# Danio rerio mapk14a – Mitogen-activated protein kinase 14A

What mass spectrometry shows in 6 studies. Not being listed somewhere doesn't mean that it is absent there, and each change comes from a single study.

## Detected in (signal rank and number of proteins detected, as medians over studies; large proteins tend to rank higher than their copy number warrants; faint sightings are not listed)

embryo: rank 1900 of 5700 (2 studies, 1800 to 1900)
larval trunk: rank 2100 of 5700 (1 study)
PAC2 cells: rank 3300 of 6400 (1 study)
atrium: rank 3200 of 5300 (1 study)
sperm: rank 3100 of 4700 (1 study)